Macaca mulatta EZR (Ezrin)

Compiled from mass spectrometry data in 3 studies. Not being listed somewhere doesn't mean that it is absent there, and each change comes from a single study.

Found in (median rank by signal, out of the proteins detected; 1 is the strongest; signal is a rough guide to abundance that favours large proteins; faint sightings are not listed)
seminal plasma  no. 130 of 1600 (1 study)
entorhinal cortex  no. 450 of 1300 (1 study)
primary visual cortex  no. 620 of 1200 (1 study)

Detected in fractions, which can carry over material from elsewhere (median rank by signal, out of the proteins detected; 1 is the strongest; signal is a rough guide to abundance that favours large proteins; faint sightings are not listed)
amniotic fluid, depleted of abundant proteins  no. 280 of 1300 (1 study)

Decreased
albumin-depleted amniotic fluid from pregnant rhesus macaques; gestation day 135 vs day 110: 1.4x (n=7)